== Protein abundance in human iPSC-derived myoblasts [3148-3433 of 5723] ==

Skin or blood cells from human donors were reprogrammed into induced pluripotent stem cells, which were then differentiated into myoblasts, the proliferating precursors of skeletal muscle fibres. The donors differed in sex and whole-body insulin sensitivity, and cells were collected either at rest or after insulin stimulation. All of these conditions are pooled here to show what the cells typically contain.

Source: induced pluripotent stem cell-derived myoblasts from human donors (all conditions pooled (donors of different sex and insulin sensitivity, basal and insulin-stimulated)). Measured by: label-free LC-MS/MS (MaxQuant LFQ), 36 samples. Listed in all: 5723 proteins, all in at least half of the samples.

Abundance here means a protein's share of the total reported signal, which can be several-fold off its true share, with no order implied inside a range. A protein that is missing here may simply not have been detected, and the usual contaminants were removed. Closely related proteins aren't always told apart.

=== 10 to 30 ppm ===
AAK1 (AP2-associated protein kinase 1); AATF (Protein AATF); ABHD14B (Putative protein-lysine deacylase ABHD14B); ABRAXAS2 (BRISC complex subunit Abraxas 2); ACADM (Medium-chain specific acyl-CoA dehydrogenase, mitochondrial); ACADSB (Short/branched chain specific acyl-CoA dehydrogenase, mitochondrial); ACAP2 (Arf-GAP with coiled-coil, ANK repeat and PH domain-containing protein 2); ACP2 (Lysosomal acid phosphatase); ACSF3 (Malonate--CoA ligase ACSF3, mitochondrial); ACYP1 (Acylphosphatase-1); ADRM1 (Proteasomal ubiquitin receptor ADRM1); ALG1 (Chitobiosyldiphosphodolichol beta-mannosyltransferase); ALG2 (Alpha-1,3/1,6-mannosyltransferase ALG2); ANAPC1 (Anaphase-promoting complex subunit 1); ANK2 (Ankyrin-2); ARFGEF2 (Brefeldin A-inhibited guanine nucleotide-exchange protein 2); ARHGAP12 (Rho GTPase-activating protein 12); ARMC1 (Armadillo repeat-containing protein 1).
ARMC10 (Armadillo repeat-containing protein 10); ATG3 (Ubiquitin-like-conjugating enzyme ATG3); ATP2A1 (Sarcoplasmic/endoplasmic reticulum calcium ATPase 1); B3GLCT (Beta-1,3-glucosyltransferase); BABAM2 (BRISC and BRCA1-A complex member 2); BDH2 (Dehydrogenase/reductase SDR family member 6); BRAT1 (Integrator complex assembly factor BRAT1); BRD2 (Bromodomain-containing protein 2); BRD3 (Bromodomain-containing protein 3); BROX (BRO1 domain-containing protein BROX); C19orf53 (Leydig cell tumor 10 kDa protein homolog); C9orf78 (Splicing factor C9orf78); CASP7 (Caspase-7); CASQ2 (Calsequestrin-2); CCDC43 (Coiled-coil domain-containing protein 43); CCN2 (CCN family member 2); CDC123 (Translation initiation factor eIF2 assembly protein); CDC34 (Ubiquitin-conjugating enzyme E2 R1).
CDC73 (Parafibromin); CDH15 (Cadherin-15); CDK12 (Cyclin-dependent kinase 12); CDS2 (Phosphatidate cytidylyltransferase 2); CFAP20 (Cilia- and flagella-associated protein 20); CHD1L (Chromodomain-helicase-DNA-binding protein 1-like); CLPP (ATP-dependent Clp protease proteolytic subunit, mitochondrial); CLPTM1 (Putative lipid scramblase CLPTM1); CNPY4 (Protein canopy homolog 4); COG7 (Conserved oligomeric Golgi complex subunit 7); COX15 (Heme A synthase COX15); COX8A (Cytochrome c oxidase subunit 8A, mitochondrial); CREG1 (Protein CREG1); CYB5R2 (NADH-cytochrome b5 reductase 2); CYP27A1 (Sterol 26-hydroxylase, mitochondrial); CYP2S1 (Cytochrome P450 2S1); CYRIA (CYFIP-related Rac1 interactor A); DCAKD (Dephospho-CoA kinase domain-containing protein).
DCP1A (mRNA-decapping enzyme 1A); DDX52 (Probable ATP-dependent RNA helicase DDX52); DGLUCY (D-glutamate cyclase, mitochondrial); DHCR24 (Delta(24)-sterol reductase); DIMT1 (Dimethyladenosine transferase); DNAJB6 (DnaJ homolog subfamily B member 6); DNAJC1 (DnaJ homolog subfamily C member 1); DNAJC19 (Mitochondrial import inner membrane translocase subunit TIM14); DOCK1 (Dedicator of cytokinesis protein 1); DOHH (Deoxyhypusine hydroxylase); DR1 (Protein Dr1); DRAP1 (Dr1-associated corepressor); DVL2 (Segment polarity protein dishevelled homolog DVL-2); EHMT2 (Histone-lysine N-methyltransferase EHMT2); EI24 (Etoposide-induced protein 2.4 homolog); EIF1AD (Probable RNA-binding protein EIF1AD); EIF2B4 (Translation initiation factor eIF2B subunit delta); EIF4E2 (Eukaryotic translation initiation factor 4E type 2).
EIF4EBP2 (Eukaryotic translation initiation factor 4E-binding protein 2); EXOSC2 (Exosome complex component RRP4); EXOSC3 (Exosome complex component RRP40); F5H0B0; FADD (FAS-associated death domain protein); FAF1 (FAS-associated factor 1); FCHO2 (F-BAR domain only protein 2); FNBP1 (Formin-binding protein 1); FRYL (Protein furry homolog-like); GAMT (Guanidinoacetate N-methyltransferase); GEMIN4 (Gem-associated protein 4); GGPS1 (Geranylgeranyl pyrophosphate synthase); GLUL (Glutamine synthetase); GOSR1 (Golgi SNAP receptor complex member 1); GPATCH8 (G patch domain-containing protein 8); GPN1 (GPN-loop GTPase 1); GSTT1 (Glutathione S-transferase theta-1); GTF3C4 (General transcription factor 3C polypeptide 4).
GUSB (Beta-glucuronidase); HACL1 (2-hydroxyacyl-CoA lyase 1); HAUS3 (HAUS augmin-like complex subunit 3); HDAC6 (Protein deacetylase HDAC6); HDDC2 (5'-deoxynucleotidase HDDC2); HEATR3 (HEAT repeat-containing protein 3); HIGD2A (HIG1 domain family member 2A, mitochondrial); HIRA (Protein HIRA); HLCS (Biotin--protein ligase); HNMT (Histamine N-methyltransferase); HSD17B11 (Estradiol 17-beta-dehydrogenase 11); IFIT5 (Interferon-induced protein with tetratricopeptide repeats 5); IGFBP2 (Insulin-like growth factor-binding protein 2); IGFBP7 (Insulin-like growth factor-binding protein 7); IMP4 (U3 small nucleolar ribonucleoprotein protein IMP4); INTS4 (Integrator complex subunit 4); IQGAP2 (Ras GTPase-activating-like protein IQGAP2); IRF3 (Interferon regulatory factor 3).
ITGB4 (Integrin beta-4); JAK1 (Tyrosine-protein kinase JAK1); KANK2 (KN motif and ankyrin repeat domain-containing protein 2); KAT7 (Histone acetyltransferase KAT7); KDELR2 (ER lumen protein-retaining receptor 2); KIF1B (Kinesin-like protein KIF1B); KIF2C (Kinesin-like protein KIF2C); KNOP1 (Lysine-rich nucleolar protein 1); KNTC1 (Kinetochore-associated protein 1); LMOD1 (Leiomodin-1); LRRC41 (Leucine-rich repeat-containing protein 41); LRRFIP2 (Leucine-rich repeat flightless-interacting protein 2); LTBP1 (Latent-transforming growth factor beta-binding protein 1); LUC7L (Putative RNA-binding protein Luc7-like 1); LYRM7 (Complex III assembly factor LYRM7); MAGT1 (Dolichyl-diphosphooligosaccharide--protein glycosyltransferase subunit MAGT1); MAPRE2 (Microtubule-associated protein RP/EB family member 2); MARVELD1 (MARVEL domain-containing protein 1).
MBD3 (Methyl-CpG-binding domain protein 3); MCCC1 (Methylcrotonoyl-CoA carboxylase subunit alpha, mitochondrial); MECP2 (Methyl-CpG-binding protein 2); MEMO1 (Protein MEMO1); METTL26 (Methyltransferase-like 26); MINPP1 (Multiple inositol polyphosphate phosphatase 1); MIPEP (Mitochondrial intermediate peptidase); MLH1 (DNA mismatch repair protein Mlh1); MOB4 (MOB-like protein phocein); MORF4L1 (Mortality factor 4-like protein 1); MPDU1 (Mannose-P-dolichol utilization defect 1 protein); MRPL1 (Large ribosomal subunit protein uL1m); MRPL10 (Large ribosomal subunit protein uL10m); MRPL40 (Large ribosomal subunit protein mL40); MRPL57 (Large ribosomal subunit protein mL63); MRPS10 (Small ribosomal subunit protein uS10m); MRPS14 (Small ribosomal subunit protein uS14m); MT-ATP8 (ATP synthase F(0) complex subunit 8).
MTA1 (Metastasis-associated protein MTA1); MTCH1 (Mitochondrial carrier homolog 1); MTMR9 (Myotubularin-related protein 9); MTPAP (Poly(A) RNA polymerase, mitochondrial); MYD88 (Myeloid differentiation primary response protein MyD88); NAGA (Alpha-N-acetylgalactosaminidase); NAPRT (Nicotinate phosphoribosyltransferase); NAXD (ATP-dependent (S)-NAD(P)H-hydrate dehydratase); NCK1 (SH2/SH3 adapter protein NCK1); NCOR2 (Nuclear receptor corepressor 2); NDUFA10 (NADH dehydrogenase [ubiquinone] 1 alpha subcomplex subunit 10, mitochondrial); NDUFA13 (NADH dehydrogenase [ubiquinone] 1 alpha subcomplex subunit 13); NDUFA6 (NADH dehydrogenase [ubiquinone] 1 alpha subcomplex subunit 6); NDUFB11 (NADH dehydrogenase [ubiquinone] 1 beta subcomplex subunit 11, mitochondrial); NDUFB7 (NADH dehydrogenase [ubiquinone] 1 beta subcomplex subunit 7); NDUFV1 (NADH dehydrogenase [ubiquinone] flavoprotein 1, mitochondrial); NDUFV3 (NADH dehydrogenase [ubiquinone] flavoprotein 3, mitochondrial); NECAP1 (Adaptin ear-binding coat-associated protein 1).
NEK7 (Serine/threonine-protein kinase Nek7); NF1 (Neurofibromin); NKRF (NF-kappa-B-repressing factor); NME4 (Nucleoside diphosphate kinase, mitochondrial); NOL11 (Nucleolar protein 11); NOL9 (Polynucleotide 5'-hydroxyl-kinase NOL9); NPEPL1 (Probable aminopeptidase NPEPL1); NRM (Nurim); NUBP2 (Cytosolic Fe-S cluster assembly factor NUBP2); OBSL1 (Obscurin-like protein 1); OTULIN (Ubiquitin thioesterase otulin); PALS1 (Protein PALS1); PAPOLA (Poly(A) polymerase alpha); PARD3 (Partitioning defective 3 homolog); PARN (Poly(A)-specific ribonuclease PARN); PARP4 (Protein mono-ADP-ribosyltransferase PARP4); PCID2 (PCI domain-containing protein 2); PDLIM2 (PDZ and LIM domain protein 2).
PHIP (PH-interacting protein); PHKA1 (Phosphorylase b kinase regulatory subunit alpha, skeletal muscle isoform); PHYH (Phytanoyl-CoA dioxygenase, peroxisomal); PI4KA (Phosphatidylinositol 4-kinase alpha); PIK3C2A (Phosphatidylinositol 4-phosphate 3-kinase C2 domain-containing subunit alpha); PLAU (Urokinase-type plasminogen activator); PLEKHO2 (Pleckstrin homology domain-containing family O member 2); PNPLA6 (Patatin-like phospholipase domain-containing protein 6); POGLUT1 (Protein O-glucosyltransferase 1); POLR2E (DNA-directed RNA polymerases I, II, and III subunit RPABC1); POLR2G (DNA-directed RNA polymerase II subunit RPB7); PPP1R14B (Protein phosphatase 1 regulatory subunit 14B); PPP4R3A (Serine/threonine-protein phosphatase 4 regulatory subunit 3A); PREPL (Prolyl endopeptidase-like); PRNP (Major prion protein); PRPF39 (Pre-mRNA-processing factor 39); PRPSAP1 (Phosphoribosyl pyrophosphate synthase-associated protein 1); PRRC2B (Protein PRRC2B).
PSME3IP1 (PSME3-interacting protein); PTP4A2/PTP4A1 (Protein tyrosine phosphatase type IVA 2); RAB27A (Ras-related protein Rab-27A); RAF1 (RAF proto-oncogene serine/threonine-protein kinase); RAPH1 (Ras-associated and pleckstrin homology domains-containing protein 1); RASSF4 (Ras association domain-containing protein 4); RBM38/RBM24 (RNA-binding protein 38); RBMS1 (RNA-binding motif, single-stranded-interacting protein 1); RCC1L (RCC1-like G exchanging factor-like protein); RCN3 (Reticulocalbin-3); RING1 (E3 ubiquitin-protein ligase RING1); RNF123 (E3 ubiquitin-protein ligase RNF123); RNF126 (E3 ubiquitin-protein ligase RNF126); RPRD1A (Regulation of nuclear pre-mRNA domain-containing protein 1A); RRM2 (Ribonucleoside-diphosphate reductase subunit M2); SAAL1 (Protein SAAL1); SBF2 (Myotubularin-related protein 13); SCAF11 (Protein SCAF11).
SCD (Stearoyl-CoA desaturase); SETD3 (Actin-histidine N-methyltransferase); SH3BP4 (SH3 domain-binding protein 4); SH3D19 (SH3 domain-containing protein 19); SIRT5 (NAD-dependent protein deacylase sirtuin-5, mitochondrial); SLC1A5 (Neutral amino acid transporter B(0)); SLC25A12 (Electrogenic aspartate/glutamate antiporter SLC25A12, mitochondrial); SLC4A7 (Sodium bicarbonate cotransporter 3); SMAD5 (Mothers against decapentaplegic homolog 5); SMARCD2 (SWI/SNF-related matrix-associated actin-dependent regulator of chromatin subfamily D member 2); SMG1 (Serine/threonine-protein kinase SMG1); SNCG (Gamma-synuclein); SNTB1 (Beta-1-syntrophin); SPC24 (Kinetochore protein Spc24); SPECC1 (Cytospin-B); SPG11 (Spatacsin); SPIN1 (Spindlin-1); SQLE (Squalene monooxygenase).
SREK1 (Splicing regulatory glutamine/lysine-rich protein 1); SRSF4 (Serine/arginine-rich splicing factor 4); SRXN1 (Sulfiredoxin-1); STK24 (Serine/threonine-protein kinase 24); STOM (Stomatin); STRIP1 (Striatin-interacting protein 1); STX18 (Syntaxin-18); STX3 (Syntaxin-3); SUOX (Sulfite oxidase, mitochondrial); TBC1D22A (TBC1 domain family member 22A); TBC1D23 (TBC1 domain family member 23); TBCC (Tubulin-specific chaperone C); TCF25 (Ribosome quality control complex subunit TCF25); TCIRG1 (V-type proton ATPase 116 kDa subunit a 3); THOC5 (THO complex subunit 5); THOC6 (THO complex subunit 6); THUMPD3 (tRNA (guanine(6)-N(2))-methyltransferase THUMP3); TMEM14C (Transmembrane protein 14C).
TMEM167A (Protein kish-A); TMEM263 (Transmembrane protein 263); TMEM30A (Cell cycle control protein 50A); TRAF2 (TNF receptor-associated factor 2); TRIM2 (Tripartite motif-containing protein 2); TRMT1 (tRNA (guanine(26)-N(2))-dimethyltransferase); TRMT6 (tRNA (adenine(58)-N(1))-methyltransferase non-catalytic subunit TRM6); TSC1 (Hamartin); TSC22D4 (TSC22 domain family protein 4); TXLNG (Gamma-taxilin); TXNRD2 (Thioredoxin reductase 2, mitochondrial); UBE2H (Ubiquitin-conjugating enzyme E2 H); UBE2J1 (Ubiquitin-conjugating enzyme E2 J1); UBE2L6 (Ubiquitin/ISG15-conjugating enzyme E2 L6); UBE2Q1 (Ubiquitin-conjugating enzyme E2 Q1); UBE3C (Ubiquitin-protein ligase E3C); UCK2 (Uridine-cytidine kinase 2); URI1 (Unconventional prefoldin RPB5 interactor 1).
USP19 (Ubiquitin carboxyl-terminal hydrolase 19); USP48 (Ubiquitin carboxyl-terminal hydrolase 48); UTP4 (U3 small nucleolar RNA-associated protein 4 homolog); VPS37A (Vacuolar protein sorting-associated protein 37A); VPS41 (Vacuolar protein sorting-associated protein 41 homolog); VPS8 (Vacuolar protein sorting-associated protein 8 homolog); VWA5A (von Willebrand factor A domain-containing protein 5A); WAC (WW domain-containing adapter protein with coiled-coil); WBP11 (WW domain-binding protein 11); WDR70 (WD repeat-containing protein 70); WRNIP1 (ATPase WRNIP1); YIF1A (Protein YIF1A); ZC3H13 (Zinc finger CCCH domain-containing protein 13); ZC3H18 (Zinc finger CCCH domain-containing protein 18); ZGPAT (Zinc finger CCCH-type with G patch domain-containing protein); ZMYM3 (Zinc finger MYM-type protein 3).